Title: Metabolites identified in the liver of antibiotic-treated mice gavaged with conjugated bile acids

Mice were given antibiotics to deplete their gut bacteria and then dosed by gavage with conjugated forms of cholic acid. These included the classic glycine and taurine conjugates and the more recently described amino acid conjugates phenylalanocholic, leucocholic and tyrosocholic acid, which gut microbes can make. Liver extracts were analysed by untargeted LC-MS/MS, and compounds were named by matching fragment spectra to reference libraries.

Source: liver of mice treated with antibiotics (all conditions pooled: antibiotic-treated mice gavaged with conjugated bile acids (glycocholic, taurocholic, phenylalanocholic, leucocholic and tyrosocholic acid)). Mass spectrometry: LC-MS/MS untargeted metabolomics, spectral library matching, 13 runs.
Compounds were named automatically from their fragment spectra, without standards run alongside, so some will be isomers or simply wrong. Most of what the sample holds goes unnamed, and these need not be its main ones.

name,runs_found_in
3'-Dephosphocoenzyme A,13/13
N6-Succinyladenosine,12/13
5-Methyltetrahydrofolic acid,10/13
Tryptophan,5/13
Coenzyme A,2/13
Riboflavin,2/13

Most of the matched compounds are cofactors or their direct precursors: coenzyme A and its precursor 3'-dephospho-CoA, riboflavin, and 5-methyltetrahydrofolate, the main folate form carried in blood and held by the liver. N6-succinyladenosine is the dephosphorylated form of adenylosuccinate, an intermediate of purine nucleotide synthesis.